Proteins co-purifying with HA-tagged Ikaros (IKZF1) in mouse B3 pre-B cells [1-307 of 923]

Ikaros, encoded by Ikzf1, is a zinc-finger transcription factor essential for lymphoid commitment and pre-B cell development, and it is often lost or mutated in human B-cell acute lymphoblastic leukemia. Although Ikaros has been described as both an activator and a repressor, this study found that in pre-B cells it associates overwhelmingly with corepressors rather than coactivators, and that repression is the immediate response to its induction. HA-tagged wild-type Ikaros was expressed in the mouse B3 line, whose gene expression resembles pre-B cell progenitors, and was captured on anti-HA beads. Proteins bound to the beads were digested and compared with the same pull-down from control cells that lack the tagged protein.

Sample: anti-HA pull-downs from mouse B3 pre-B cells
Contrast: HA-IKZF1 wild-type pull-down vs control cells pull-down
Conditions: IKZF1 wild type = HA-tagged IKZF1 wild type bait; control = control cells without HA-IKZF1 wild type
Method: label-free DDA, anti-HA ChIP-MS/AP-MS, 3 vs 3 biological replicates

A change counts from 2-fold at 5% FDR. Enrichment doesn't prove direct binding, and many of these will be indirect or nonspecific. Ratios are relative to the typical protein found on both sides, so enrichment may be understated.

Of 3171 proteins compared, 923 were enriched.

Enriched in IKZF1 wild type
Mbd2 [210x, 3/3 agree, q=8e-06]
Tcf20 [160x, 3/3 agree, q=9e-06]
Ikzf1 [150x, 3/3 agree, q=6e-08]
Atrx [140x, 3/3 agree, q=2e-05]
Sumo3 [130x, 3/3 agree, q=2e-07]
Pias4 [130x, 3/3 agree, q=0.007]
Chd3 [100x, 3/3 agree, q=4e-05]
Patz1 [81x, 3/3 agree, q=7e-06]
Morc2a [81x, 3/3 agree, q=1e-05]
Mbd3 [72x, 3/3 agree, q=2e-06]
Ppil2 [72x, 3/3 agree, q=8e-05]
Sumo2 [69x, 3/3 agree, q=6e-08]
Zmym4 [61x, 3/3 agree, q=0.004]
Gnl3l [60x, 3/3 agree, q=0.005]
Zhx1 [55x, 3/3 agree, q=3e-05]
Gatad2b [54x, 3/3 agree, q=3e-05]
Zbtb1 [50x, 3/3 agree, q=0.0006]
Trim33 [49x, 3/3 agree, q=0.0007]
Zfp26 [49x, 3/3 agree, q=5e-05]
Fli1 [48x, 3/3 agree, q=0.0001]
Arid5a [47x, 3/3 agree, q=9e-05]
Phf14 [46x, 3/3 agree, q=5e-05]
Zfp217 [45x, 3/3 agree, q=2e-05]
Gatad2a [45x, 3/3 agree, q=2e-05]
Tonsl [44x, 3/3 agree, q=0.0002]
Myb [44x, 3/3 agree, q=9e-05]
Champ1 [43x, 3/3 agree, q=0.0004]
Mta1 [43x, 3/3 agree, q=2e-05]
Zhx2 [42x, 3/3 agree, q=3e-05]
Rnf20 [42x, 3/3 agree, q=7e-05]
Zfpm1 [41x, 3/3 agree, q=9e-05]
Cux1 [41x, 3/3 agree, q=4e-05]
Kdm4b [41x, 3/3 agree, q=0.0004]
Rai1 [39x, 3/3 agree, q=3e-05]
Gtf2h1 [38x, 3/3 agree, q=0.0003]
Slu7 [37x, 3/3 agree, q=9e-05]
Blm [35x, 3/3 agree, q=3e-05]
Chd4 [34x, 3/3 agree, q=8e-06]
Hltf [33x, 3/3 agree, q=0.0002]
Smarcad1 [33x, 3/3 agree, q=3e-05]
Znf281 [33x, 3/3 agree, q=0.007]
Orc4 [33x, 3/3 agree, q=0.0001]
Znf148 [32x, 3/3 agree, q=0.0004]
Eya3 [32x, 3/3 agree, q=0.0002]
Mau2 [32x, 3/3 agree, q=0.0004]
Eloa [31x, 3/3 agree, q=9e-05]
Smc6 [31x, 3/3 agree, q=6e-05]
Zfp160 [31x, 3/3 agree, q=0.004]
Znf512 [31x, 3/3 agree, q=0.0002]
Pias1 [30x, 3/3 agree, q=0.0006]
Cbx4 [30x, 3/3 agree, q=9e-05]
Ddx49 [30x, 3/3 agree, q=8e-05]
Zfp729a [30x, 3/3 agree, q=0.0005]
Sumo1 [29x, 3/3 agree, q=0.0002]
Steep1 [28x, 3/3 agree, q=8e-06]
Rreb1 [28x, 3/3 agree, q=0.0002]
Tdp2 [28x, 3/3 agree, q=0.0003]
Utp14b [27x, 3/3 agree, q=0.0004]
Orc1 [27x, 3/3 agree, q=0.0004]
Sugp1 [27x, 3/3 agree, q=0.0003]
Rbm27 [26x, 3/3 agree, q=0.0001]
Orc5 [26x, 3/3 agree, q=0.0003]
Zfp646 [25x, 3/3 agree, q=0.0009]
Smc5 [25x, 3/3 agree, q=0.001]
Cwf19l2 [24x, 3/3 agree, q=9e-05]
Znf48 [24x, 3/3 agree, q=3e-05]
Tcf12 [24x, 3/3 agree, q=0.0002]
Chd8 [23x, 3/3 agree, q=0.0001]
Rbm33 [23x, 3/3 agree, q=0.0005]
Gfi1b [23x, 3/3 agree, q=8e-06]
Pax7/Pax3 [22x, 3/3 agree, q=0.004]
Elf2 [22x, 3/3 agree, q=4e-05]
Sdad1 [22x, 3/3 agree, q=0.0004]
Smndc1 [21x, 3/3 agree, q=7e-06]
Kdm3a [21x, 3/3 agree, q=6e-05]
Tpx2 [21x, 3/3 agree, q=0.0002]
Znf24 [21x, 3/3 agree, q=0.0009]
Kdm4a [21x, 3/3 agree, q=0.0003]
Kin [21x, 3/3 agree, q=0.0008]
Recql4 [20x, 3/3 agree, q=0.0007]
Srp72 [20x, 3/3 agree, q=8e-06]
Topbp1 [20x, 3/3 agree, q=0.002]
Brd2 [20x, 3/3 agree, q=3e-05]
Kat7 [20x, 3/3 agree, q=0.0001]
Nosip [19x, 3/3 agree, q=3e-05]
Ncapg2 [19x, 3/3 agree, q=0.0005]
Rprd1b [19x, 3/3 agree, q=0.0003]
Rbm22 [19x, 3/3 agree, q=9e-05]
Usp3 [18x, 3/3 agree, q=0.002]
Rnf113a2 [18x, 3/3 agree, q=1e-05]
Zfp362 [18x, 3/3 agree, q=0.003]
Parp2 [18x, 3/3 agree, q=0.0003]
Zgpat [18x, 3/3 agree, q=0.0003]
Rtf2 [18x, 3/3 agree, q=3e-05]
Nsmce2 [18x, 3/3 agree, q=4e-05]
Nr2c2 [18x, 3/3 agree, q=0.0005]
Zmym2 [17x, 3/3 agree, q=0.007]
Chd1 [17x, 3/3 agree, q=0.0001]
Zranb2 [17x, 3/3 agree, q=0.0002]
Snip1 [17x, 3/3 agree, q=0.0003]
Setx [16x, 3/3 agree, q=0.0002]
Rad54l2 [16x, 3/3 agree, q=4e-05]
Pds5a [16x, 3/3 agree, q=7e-05]
Ctr9 [16x, 3/3 agree, q=0.0002]
Ppp2r5d [16x, 3/3 agree, q=0.0005]
Dhx38 [16x, 3/3 agree, q=0.002]
Zmynd8 [16x, 3/3 agree, q=0.0005]
Cggbp1 [16x, 3/3 agree, q=1e-05]
Wiz [16x, 3/3 agree, q=0.0002]
Ncor1 [16x, 3/3 agree, q=0.0004]
Zscan21 [16x, 3/3 agree, q=0.0004]
Pnkp [15x, 3/3 agree, q=0.0004]
Adnp [15x, 3/3 agree, q=2e-05]
Gtf3c5 [15x, 3/3 agree, q=0.0001]
Smarcal1 [15x, 3/3 agree, q=0.01]
Mta2 [15x, 3/3 agree, q=3e-05]
Zfp62 [15x, 3/3 agree, q=0.005]
Sympk [15x, 3/3 agree, q=0.0001]
Zmynd11 [15x, 3/3 agree, q=0.001]
Arhgef6 [15x, 3/3 agree, q=0.007]
Prorsd1 [14x, 3/3 agree, q=0.001]
Pogz [14x, 3/3 agree, q=0.0003]
Rad54l [14x, 3/3 agree, q=0.0001]
Sfr1 [14x, 3/3 agree, q=0.0003]
Parvg [14x, 3/3 agree, q=0.0004]
Ints1 [13x, 3/3 agree, q=0.001]
Sin3a [13x, 3/3 agree, q=0.002]
Pcyt1a [13x, 3/3 agree, q=0.0008]
Incenp [13x, 3/3 agree, q=0.0001]
Rbm5 [13x, 3/3 agree, q=0.0005]
Smchd1 [13x, 3/3 agree, q=3e-05]
Yy1 [13x, 3/3 agree, q=0.001]
Znf654 [13x, 3/3 agree, q=0.0004]
Setdb1 [13x, 3/3 agree, q=0.001]
Thumpd1 [12x, 3/3 agree, q=9e-05]
Prpf38a [12x, 3/3 agree, q=0.0008]
Fto [12x, 3/3 agree, q=0.0001]
Znf280c [12x, 3/3 agree, q=0.0008]
Jade3 [12x, 3/3 agree, q=0.01]
Ccdc6 [12x, 3/3 agree, q=0.0002]
Gse1 [12x, 3/3 agree, q=0.004]
Phf2 [11x, 3/3 agree, q=0.0002]
Gtf2h2 [11x, 3/3 agree, q=0.0003]
Znf592 [11x, 3/3 agree, q=0.0003]
Nipbl [11x, 3/3 agree, q=0.0005]
Ifi203 [11x, 3/3 agree, q=0.004]
Znf146 [11x, 3/3 agree, q=0.0004]
Elf1 [11x, 3/3 agree, q=0.0002]
Poc1a [11x, 3/3 agree, q=0.01]
Phf8 [11x, 3/3 agree, q=0.0008]
Zmat2 [11x, 3/3 agree, q=0.0001]
Lef1 [11x, 3/3 agree, q=0.0001]
Ercc2 [10x, 3/3 agree, q=0.003]

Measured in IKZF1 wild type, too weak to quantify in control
Zfp120 [3/3 replicates]
Cks1b [3/3 replicates]
Mbd1 [3/3 replicates]
Nfatc2ip [3/3 replicates]
Znf672 [3/3 replicates]
Pias2 [3/3 replicates]
Swi5 [3/3 replicates]
Lsm3 [3/3 replicates]
Zfp384 [3/3 replicates]
Znf787 [3/3 replicates]
Polr2k [3/3 replicates]
Rrp15 [3/3 replicates]
Crip2 [3/3 replicates]
Ube2e1/Ube2e2/Ube2e3 [3/3 replicates]
Chrac1 [3/3 replicates]
Homez [3/3 replicates]
Rps6ka5 [3/3 replicates]
Akr1c12 [3/3 replicates]
Orc3 [3/3 replicates]
Znf280d [3/3 replicates]
Thap11 [3/3 replicates]
Adnp2 [3/3 replicates]
Pde6d [3/3 replicates]
Sirt6 [3/3 replicates]
Phf20l1 [3/3 replicates]
Yaf2 [3/3 replicates]
Isg20l2 [3/3 replicates]
Gabpa [3/3 replicates]
Tent2 [3/3 replicates]
Satb1 [3/3 replicates]
Kansl2 [3/3 replicates]
Prc1 [3/3 replicates]
Tox [3/3 replicates]
Sirt7 [3/3 replicates]
Znf830 [3/3 replicates]
Fam76a [3/3 replicates]
Prkab1 [3/3 replicates]
Orc2 [3/3 replicates]
Bard1 [3/3 replicates]
Slbp [3/3 replicates]
Mocs3 [3/3 replicates]
Gpalpp1 [3/3 replicates]
Zeb1 [3/3 replicates]
Czib [3/3 replicates]
Mybl2 [3/3 replicates]
Wdr53 [3/3 replicates]
Zmym5 [3/3 replicates]
Znf296 [3/3 replicates]
Ubfd1 [3/3 replicates]
Arpp19 [3/3 replicates]
Usf1 [3/3 replicates]
Lzic [3/3 replicates]
Siva1 [3/3 replicates]
Gins3 [3/3 replicates]
Sinhcaf [3/3 replicates]
Usp22 [3/3 replicates]
Vps28 [3/3 replicates]
Mycbp [3/3 replicates]
Xpa [3/3 replicates]
Vrk3 [3/3 replicates]
Natd1 [3/3 replicates]
Vezf1 [3/3 replicates]
Zfp759 [3/3 replicates]
Repin1 [3/3 replicates]
Ppp1r2 [3/3 replicates]
Tigd2 [3/3 replicates]
Zfp84 [3/3 replicates]
Pias3 [3/3 replicates]
Tradd [3/3 replicates]
Max [3/3 replicates]
Nelfb [3/3 replicates]
Ing5 [3/3 replicates]
Ring1 [3/3 replicates]
Lrrc41 [3/3 replicates]
Cript [3/3 replicates]
Epm2aip1 [3/3 replicates]
Rybp [3/3 replicates]
Nsrp1 [3/3 replicates]
Rnf4 [3/3 replicates]
Surf2 [3/3 replicates]
Bmi1 [3/3 replicates]
Mettl1 [3/3 replicates]
Rnf141 [3/3 replicates]
Bacc1 [3/3 replicates]
Prcc [3/3 replicates]
Wbp4 [3/3 replicates]
Fsaf1 [3/3 replicates]
Cactin [3/3 replicates]
Meaf6 [3/3 replicates]
Rbm42 [3/3 replicates]
Tsen34 [3/3 replicates]
Esrra [3/3 replicates]
Pcgf5 [3/3 replicates]
Znf865 [3/3 replicates]
Chfr [3/3 replicates]
Sgf29 [3/3 replicates]
Rpain [3/3 replicates]
Ttc9c [3/3 replicates]
Gpatch11 [3/3 replicates]
Dapp1 [3/3 replicates]
Lsm14b [3/3 replicates]
Cacul1 [3/3 replicates]
Arnt [3/3 replicates]
Snrnp27 [3/3 replicates]
Q8C5K5 (Uncharacterized protein CXorf38 homolog) [3/3 replicates]
Card9 [3/3 replicates]
Arhgap11a [3/3 replicates]
Setdb2 [3/3 replicates]
Znf710 [3/3 replicates]
Rnf138 [3/3 replicates]
Ess2 [3/3 replicates]
Mettl6 [3/3 replicates]
Zc3hav1l [3/3 replicates]
Smad2 [3/3 replicates]
Yeats4 [3/3 replicates]
Rcor2 [3/3 replicates]
Poc1b [3/3 replicates]
Ppp2r5c [3/3 replicates]
Samd1 [3/3 replicates]
Rlf [3/3 replicates]
Bhlhe40 [3/3 replicates]
Q922M7 (Ashwin) [3/3 replicates]
Birc5 [3/3 replicates]
Fignl1 [3/3 replicates]
Kif18a [3/3 replicates]
Zbtb34 [3/3 replicates]
Rbm43 [3/3 replicates]
Atf2 [3/3 replicates]
Scnm1 [3/3 replicates]
Gas7 [3/3 replicates]
Nab1 [3/3 replicates]
Stat5b [3/3 replicates]
Zfp189 [3/3 replicates]
Nr2c1 [3/3 replicates]
DSCC1 [3/3 replicates]
Pdgfrb [3/3 replicates]
Sdc4 [3/3 replicates]
Exo1 [3/3 replicates]
Msl2 [3/3 replicates]
Zfp866 [3/3 replicates]
Spdl1 [3/3 replicates]
Gltp [3/3 replicates]
Ssbp2/Ssbp3 [3/3 replicates]
Leng1 [3/3 replicates]
Churc1 [3/3 replicates]
Gzf1 [3/3 replicates]
Otud5 [3/3 replicates]
Zcchc9 [3/3 replicates]
Gpatch4 [3/3 replicates]
A630089N07Rik [3/3 replicates]
Cdca5 [3/3 replicates]
Dsn1 [3/3 replicates]
Zfp273 [3/3 replicates]
Gm15446 [3/3 replicates]

Core subunits of the NuRD corepressor complex are strongly enriched alongside the bait: Mbd2, Mbd3, Chd3, Mta1, Gatad2a and Gatad2b. The SUMO pathway is also prominent (Sumo2, Sumo3, Pias4 and Pias2), together with other transcription factors such as Myb, Fli1, Zhx1 and Zhx2. These are enrichments over a control pull-down and may include proteins bridged through chromatin rather than direct contacts, so they do not reflect the proteins' abundance in the cell.